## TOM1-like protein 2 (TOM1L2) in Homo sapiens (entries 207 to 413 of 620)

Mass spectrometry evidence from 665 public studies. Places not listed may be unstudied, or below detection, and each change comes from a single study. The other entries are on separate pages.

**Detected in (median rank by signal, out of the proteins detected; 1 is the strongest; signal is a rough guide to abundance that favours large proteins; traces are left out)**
- fibroblasts  #3000 of 6800 (5 studies, 1700 to 3600)
- retinal pigment epithelium  #3100 of 7100 (1 study)
- colon mucosa  #2000 of 3100 (2 studies, 1800 to 2300)
- skin tumor  #2900 of 6500 (1 study)
- EGI-1 cells  #2800 of 5800 (1 study)
- iPSC-derived macrophages  #3500 of 9100 (1 study)
- mesenchymal stem cells  #2900 of 6300 (3 studies, 2200 to 3900)
- gingival fibroblasts (Homo sapiens with Human alphaherpesvirus 1)  #2600 of 5200 (1 study)
- renal proximal tubular epithelial cells  #3200 of 7500 (1 study)
- KYSE-270 cells  #3300 of 8300 (1 study)
- keratinocytes  #2400 of 4300 (3 studies, 910 to 3300)
- HFFF-TERT fibroblasts  #3100 of 6900 (2 studies, 2600 to 3500)
- transplanted colon organoids  #2500 of 4700 (1 study)
- H441 cells  #3200 of 7700 (2 studies, 2900 to 3600)
- melanoma  #3200 of 7300 (3 studies, 1700 to 3500)
- monocytes  #2300 of 3900 (1 study)
- IMR-90 cells  #3200 of 7500 (1 study)
- medulla oblongata  #2000 of 2900 (1 study)
- HFFF-TERT fibroblasts (Homo sapiens with Vaccinia virus)  #3100 of 6900 (2 studies, 2600 to 3600)
- T47D cells  #2800 of 5600 (5 studies, 2000 to 3900)
- HMEC-1 cells  #2200 of 3300 (1 study)
- SW1990 cells  #3100 of 7000 (1 study)
- MDA-MB-231 cells  #3000 of 6400 (14 studies, middle half 2800 to 4000)
- colorectal tumor  #3700 of 10000 (1 study)
- MD55A3 cells  #3300 of 7700 (1 study)
- VCaP cells  #3000 of 6300 (2 studies, 2400 to 3500)
- MDA-MB-231-LM2 cells  #2800 of 5600 (1 study)
- CA1 region of hippocampus  #2800 of 5300 (1 study)
- mammary epithelial and breast cancer cell lines  #2500 of 4300 (1 study)
- U-87 MG cells  #3400 of 7900 (2 studies, 3000 to 3700)
- kidney cortex  #3000 of 6200 (1 study)
- kidney tubules  #2700 of 5000 (1 study)
- osteosarcoma cells  #3200 of 7100 (1 study)
- jejunal enterocytes  #3000 of 6200 (1 study)
- glioblastoma stem cells  #2200 of 3400 (1 study)
- femoral artery  #2300 of 3600 (1 study)
- colorectal cancer organoids  #3000 of 6300 (2 studies, 2200 to 3900)
- renal proximal tubular epithelial cells (Homo sapiens with BK polyomavirus)  #3300 of 7500 (1 study)
- low-grade serous ovarian carcinoma cell lines  #2800 of 5500 (1 study)
- monocyte-derived macrophages  #2900 of 5800 (4 studies, 1300 to 3300)
- carotid atherosclerotic plaque  #2600 of 4400 (1 study)
- A375 cells  #3100 of 6200 (7 studies, 2200 to 4300)
- HUVEC  #3400 of 7500 (4 studies, 3300 to 3600)
- cardiac fibroblasts  #2500 of 3900 (1 study)
- tumor  #3100 of 6200 (1 study)
- cerebral organoids  #3200 of 6800 (4 studies, 1700 to 3900)
- NIH:OVCAR-3 cells  #2800 of 4900 (1 study)
- exocrine pancreas  #3000 of 5800 (2 studies, 2900 to 3100)
- MFM223 and MDA-MB-231 cells  #3300 of 6900 (1 study)
- colon  #2600 of 4400 (6 studies, 1900 to 3300)
- craniopharyngioma  #2400 of 3600 (1 study)
- MCF10A cells  #3300 of 6800 (6 studies, 2000 to 4700)
- neutrophils  #2400 of 3800 (2 studies, 1700 to 3100)
- LNCaP cells  #3100 of 6100 (6 studies, 1300 to 4200)
- LS1034 cells  #3500 of 7900 (1 study)
- GAMG cells  #3400 of 7400 (1 study)
- synovial membrane  #3300 of 7000 (1 study)
- LNCaP AI cells  #3300 of 6700 (1 study)
- hepatic stellate cells  #3200 of 6400 (1 study)
- intestinal organoid monolayers (Homo sapiens with microbial community)  #3200 of 6300 (1 study)
- OVCAR-3 cells  #3700 of 8700 (2 studies, 2900 to 4600)
- 22Rv1 cells  #3000 of 5400 (4 studies, 2000 to 3900)
- NB1 cells  #3700 of 8300 (2 studies, 3200 to 4200)
- EA.hy926 cells  #3600 of 7900 (2 studies)
- Caco-2 cells (Homo sapiens with Severe acute respiratory syndrome coronavirus 2)  #2900 of 5200 (3 studies, 2900 to 5100)
- LGG275 astrocytoma cells  #3000 of 5300 (1 study)
- LPS141 cells  #3300 of 6600 (1 study)
- pericytes (Homo sapiens with Severe acute respiratory syndrome coronavirus 2)  #3300 of 6500 (1 study)
- ovarian tumor  #3700 of 8100 (2 studies, 2400 to 4900)
- iPSC-derived retinal pigment epithelium  #3600 of 7600 (1 study)
- PC-3 cells  #3500 of 7200 (6 studies, 1800 to 4800)
- SUM159PT cells  #3300 of 6400 (3 studies, 2900 to 3900)
- HEK293T cells  #3500 of 7200 (15 studies, middle half 2800 to 4600)
- MEL202 R625G-DEG cells  #3700 of 7900 (1 study)
- pericytes (Homo sapiens with Human immunodeficiency virus 1 with Severe acute respiratory syndrome coronavirus 2)  #3400 of 6500 (1 study)
- valve interstitial cells  #3600 of 7600 (1 study)
- MelJuSo cells  #3400 of 6700 (1 study)
- NCI-H2030 cells  #3700 of 7900 (1 study)
- lung adenocarcinoma cells  #3500 of 7100 (2 studies, 3200 to 3800)
- liver sinusoidal endothelial cells  #3500 of 6800 (1 study)
- dermal lymphatic endothelial cells  #2900 of 4600 (1 study)
- coronary artery smooth muscle cells  #2600 of 3800 (1 study)
- meibomian gland carcinoma cells  #2600 of 3800 (1 study)
- A549 cells  #3600 of 7300 (16 studies, middle half 2500 to 4200)
- HMC3 cells  #3800 of 8100 (2 studies, 2800 to 4700)
- A549 cells (Homo sapiens with Simian adenovirus Y25 with Severe acute respiratory syndrome coronavirus 2)  #3400 of 6400 (1 study)
- pleura  #3100 of 5500 (1 study)
- cholangiocytes  #3700 of 7500 (1 study)
- pancreatic stellate cells  #2800 of 4200 (1 study)
- cancer cell lines  #3500 of 6600 (1 study)
- jejunal mucosa  #3400 of 6400 (1 study)
- colorectal adenoma  #3100 of 5200 (2 studies, 2700 to 3500)
- lung  #3300 of 5800 (5 studies, 2000 to 3900)
- LS180 cells  #4500 of 11000 (1 study)
- A549 cells (Homo sapiens with Human adenovirus C serotype 5)  #3200 of 5600 (1 study)
- Caco-2 cells  #3400 of 6300 (2 studies, 1800 to 5100)
- BLM cells  #3800 of 7700 (1 study)
- Hs 578T cells  #3200 of 5600 (2 studies, 2700 to 3700)
- fibroblasts (Homo sapiens with human cytomegalovirus)  #3500 of 6600 (1 study)
- HFF-1 cells (Homo sapiens with Human betaherpesvirus 5)  #3100 of 5100 (1 study)
- HEK293 cells  #3700 of 7200 (15 studies, middle half 3000 to 4300)
- medulloblastoma  #3800 of 7700 (2 studies, 3600 to 4100)
- dermal microvascular endothelial cells  #3600 of 6700 (2 studies, 3400 to 3800)
- bone marrow mesenchymal stem cells  #3200 of 5500 (2 studies, 2700 to 3800)
- AsPC-1 cells  #3200 of 5300 (2 studies, 2700 to 3700)
- umbilical vein endothelial cells  #3400 of 5900 (3 studies, 2800 to 4300)
- T24 cells  #3900 of 7700 (2 studies)
- BT-549 cells  #3700 of 7000 (3 studies, 2200 to 4200)
- embryoid bodies  #3800 of 7200 (1 study)
- NCI-H929 cells  #4100 of 8500 (1 study)
- JJN-3 cells  #4100 of 8400 (1 study)
- A549 cells (Homo sapiens with Influenza A virus)  #4200 of 8800 (2 studies, 2500 to 5900)
- RCC4 cells  #3600 of 6300 (1 study)
- patient-derived tumoroids  #3700 of 6600 (1 study)
- lentoid bodies  #4200 of 8700 (1 study)
- HEK293T cells (Homo sapiens with Severe acute respiratory syndrome coronavirus 2)  #3300 of 5200 (1 study)
- HaCaT cells (Homo sapiens with Human alphaherpesvirus 1)  #3400 of 5800 (1 study)
- medulloblastoma tumor  #4100 of 8300 (1 study)
- pancreatic cancer cells  #3800 of 7000 (2 studies, 3700 to 4000)
- OVCAR-8 cells  #3600 of 6300 (2 studies, 3300 to 4000)
- neurons  #3500 of 5800 (1 study)
- HT-1080 cells  #4200 of 8500 (2 studies, 3800 to 4700)
- HBEC3-KT cells  #3100 of 4600 (1 study)
- DLD-1 cells  #3700 of 6600 (5 studies, 1300 to 4600)
- AC16 cells  #3700 of 6500 (2 studies, 3000 to 4400)
- breast  #4000 of 7300 (1 study)
- K029A cells  #3700 of 6300 (1 study)
- MDA-MB-468 cells  #4200 of 8200 (2 studies, 3000 to 5400)
- U2OS cells  #4300 of 8300 (2 studies, 3900 to 4600)
- HUVEC-CS cells  #3600 of 5900 (1 study)
- Merkel cell carcinoma xenograft tumor (Homo sapiens with Mus musculus)  #4800 of 11000 (1 study)
- DKFZ-BT40 cells  #3500 of 5600 (1 study)
- SH-SY5Y cells  #4300 of 8400 (7 studies, 2200 to 5500)
- pericytes  #3800 of 6500 (1 study)
- OPM-2 cells  #4300 of 8100 (1 study)
- DKFZ-BT66 cells  #3600 of 5700 (1 study)
- double-positive cells  #3600 of 5800 (1 study)
- OV231 cells  #4100 of 7200 (1 study)
- 293T cells  #4200 of 7600 (1 study)
- 293T cells (Homo sapiens with Severe acute respiratory syndrome coronavirus 2)  #4200 of 7600 (1 study)
- osteoblasts  #4100 of 7100 (1 study)
- fibroblasts (Homo sapiens with Human betaherpesvirus 5)  #4100 of 6900 (1 study)
- MIA PaCa-2 cells  #4100 of 6900 (4 studies, 3000 to 4700)
- DAOY cells  #4100 of 7000 (1 study)
- LM2 cells  #4300 of 7400 (1 study)
- KCNR cells  #4600 of 8700 (1 study)
- SK-MEL-2 cells  #4400 of 8000 (1 study)
- HT-29 cells  #4700 of 9100 (3 studies, 4300 to 5800)
- OE33 cells  #3700 of 5500 (1 study)
- iPSC-derived endothelial cells  #4100 of 6700 (1 study)
- neural stem cells  #4600 of 8400 (2 studies, 3200 to 6000)
- liver  #4300 of 7500 (2 studies, 3600 to 5100)
- AGS cells  #3700 of 5300 (3 studies, 3400 to 4400)
- induced pluripotent stem cells  #4300 of 7200 (1 study)
- MM.1S cells  #4200 of 7000 (3 studies, 3100 to 4800)
- HCCLM3 cells  #3900 of 5800 (1 study)
- HFFF2 cells (Homo sapiens with Human betaherpesvirus 5)  #4200 of 6800 (1 study)
- NCI-H660 cells  #5100 of 9500 (1 study)
- proximal tubular epithelial cells  #4200 of 6400 (1 study)
- differentiated neural progenitor cells  #4000 of 5900 (1 study)
- GP2d cells  #4200 of 6200 (1 study)
- Calu-3 cells (Homo sapiens with Severe acute respiratory syndrome coronavirus 2)  #4600 of 7400 (2 studies, 4200 to 4900)
- SW620 cells  #4600 of 7300 (2 studies)
- A431 cells  #4800 of 8000 (2 studies, 4300 to 5300)
- Huh7 cells (Homo sapiens with Severe acute respiratory syndrome coronavirus 2)  #4700 of 7600 (1 study)
- HepG2 cells  #5100 of 8900 (2 studies)
- Ishikawa cells  #4500 of 6800 (1 study)
- neural progenitor cells  #4500 of 6700 (2 studies, 3800 to 5100)
- Flp-In T-REx 293 cells  #5000 of 8300 (1 study)
- Flp-In 293 cells  #4800 of 7700 (1 study)
- Huh7 cells  #4900 of 7900 (6 studies, 2900 to 6000)
- PEO1 cells  #4400 of 6300 (1 study)
- liver metastasis  #4600 of 7000 (1 study)
- A549-ACE2 cells (Homo sapiens with Severe acute respiratory syndrome coronavirus 2)  #4400 of 6300 (1 study)
- KM12 cells  #4600 of 6700 (1 study)
- MAST109 cells  #5200 of 8700 (1 study)
- LP-1 cells  #5100 of 8100 (1 study)
- GSC456 glioblastoma stem cells  #4700 of 7000 (1 study)
- Mast97 cells  #5400 of 8700 (1 study)
- giant cell tumor of bone cells  #4800 of 7000 (1 study)
- Ewing sarcoma cells  #4900 of 7300 (1 study)
- SW1463 cells  #5300 of 8600 (1 study)
- RC-K8 cells  #5100 of 7800 (1 study)
- Calu-3 cells  #5000 of 7400 (1 study)
- gastric cancer cell lines  #5100 of 7500 (1 study)
- HCT116 cells  #5100 of 7500 (8 studies, middle half 3900 to 5400)
- lymphoma cell lines  #5600 of 9100 (1 study)
- WM239A cells  #5000 of 7200 (1 study)
- Jurkat cells  #5400 of 8300 (2 studies, 5200 to 5700)
- NALM-6 cells  #5500 of 8100 (1 study)
- PSN1 cells  #5900 of 8900 (1 study)
- cultured cancer cells  #5700 of 8300 (1 study)
- embryonic stem cells  #6100 of 9200 (2 studies, 6000 to 6200)
- T-REx-293 cells  #6100 of 8900 (1 study)
- HAP1 cells  #6100 of 9000 (2 studies, 5900 to 6400)

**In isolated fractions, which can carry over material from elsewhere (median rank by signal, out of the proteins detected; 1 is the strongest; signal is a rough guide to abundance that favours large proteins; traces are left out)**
- seminal plasma, extracellular vesicles  #190 of 2200 (1 study)
- hippocampus, lysis buffer extract  #500 of 4300 (1 study)
- iPSC-derived motor neurons, synaptosomes  #470 of 3300 (1 study)
- iPSC-derived astrocytes, extracellular vesicles  #550 of 3600 (1 study)
- hippocampus, RIPA buffer extract  #610 of 4200 (1 study)
- myoblasts, membranes  #540 of 3000 (1 study)
- iPSC-derived astrocytes, extracellular vesicles (Homo sapiens with JC polyomavirus)  #710 of 3600 (1 study)
- white matter, extracellular vesicles  #810 of 3500 (1 study)
- PC-3 cells, membranes  #980 of 4600 (1 study)
- retina, RIPA buffer extract  #1000 of 4600 (1 study)
- cerebral cortex, synaptoneurosomes  #1200 of 5400 (1 study)
- fibroblasts, cytosol  #1400 of 6100 (1 study)